# Arabidopsis thaliana CYP71A26 (Cytochrome P450 71A26)

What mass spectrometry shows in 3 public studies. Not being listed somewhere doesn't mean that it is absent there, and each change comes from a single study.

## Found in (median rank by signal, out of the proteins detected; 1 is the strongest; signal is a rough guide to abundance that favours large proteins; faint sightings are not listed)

seed	no. 1400 of 7800 (1 study)
dry seed	no. 1200 of 2800 (1 study)

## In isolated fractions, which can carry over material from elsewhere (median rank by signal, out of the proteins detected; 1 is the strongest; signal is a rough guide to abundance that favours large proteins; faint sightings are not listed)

seed, polysomes	no. 750 of 5300 (1 study)
seed, monosomes	no. 860 of 6300 (1 study)

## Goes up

Cvi-0 vs Col-0, imbibed seeds, monosomal fraction [seeds of Arabidopsis thaliana accession Cvi-0 vs seeds of Arabidopsis thaliana accession Col-0]: 3.8-fold (n=3)
Cvi-0 vs Col-0, imbibed seeds, polysomal fraction [seeds of Arabidopsis thaliana accession Cvi-0 vs seeds of Arabidopsis thaliana accession Col-0]: 11-fold (n=3)